Heart polar metabolites in male C57BL/6J mice after 30 weeks of high-sucrose versus control diet

Male C57BL/6J mice ate either a high-sucrose diet or a control diet for 30 weeks from 8 weeks of age. The two diets had the same energy density and the same split of energy between protein, carbohydrate and fat, so they differed mainly in the type of carbohydrate. Hearts were freeze-clamped at collection and water-soluble metabolites were measured with a targeted positive-mode LC-MS/MS panel.

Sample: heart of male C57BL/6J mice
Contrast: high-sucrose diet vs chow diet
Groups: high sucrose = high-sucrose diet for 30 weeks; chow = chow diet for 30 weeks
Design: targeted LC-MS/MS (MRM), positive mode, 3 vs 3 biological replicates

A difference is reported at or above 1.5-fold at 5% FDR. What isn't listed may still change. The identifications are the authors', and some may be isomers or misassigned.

Of 88 compounds compared, 1 was higher and none lower in “high sucrose” than in “chow”.

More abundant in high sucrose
compound	fold_change	consistent_replicates	q
Thiamine	2.7×	3/3	0.007

Thiamine (vitamin B1) was higher. The high-fat group shows a similar rise, so the effect is not specific to sucrose.